## PF3D7_0216600 – MtN3-like protein in Plasmodium falciparum [O96245]

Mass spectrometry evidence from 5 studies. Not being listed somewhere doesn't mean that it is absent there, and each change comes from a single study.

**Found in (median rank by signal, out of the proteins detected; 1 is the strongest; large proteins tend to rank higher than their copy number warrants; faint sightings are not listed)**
  stage V gametocytes [#810 of 2300 (1 study)]
  gametocytes [#1600 of 4300 (1 study)]
  cultured cells [#2300 of 3800 (2 studies, 2200 to 2300)]
  asexual blood stage (Plasmodium falciparum with Homo sapiens) [#3400 of 5900 (1 study)]

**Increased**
  DPL deletion vs wild type, day 6 [Plasmodium falciparum IGP2 gametocytes in cultured human red blood cells]: 1.7x (n=4)
  DPL deletion vs wild type, day 9 [Plasmodium falciparum IGP2 gametocytes in cultured human red blood cells]: 1.6x (n=4)

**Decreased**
  GID1 knockout vs wild type [Plasmodium falciparum parasites in cultured human red blood cells, whole cell lysate]: 1.6x (n=5)
  GID2 knockout vs wild type [Plasmodium falciparum parasites in cultured human red blood cells, whole cell lysate]: 1.9x (n=5)

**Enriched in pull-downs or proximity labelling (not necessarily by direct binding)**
  rapalog-induced miniTurbo recruitment to PfVAP vs no rapalog [streptavidin pull-downs from Plasmodium falciparum 3D7 blood-stage parasites expressing 2xFKBP-PfVAP and FRB-miniTurbo]: 2.8x (n=3)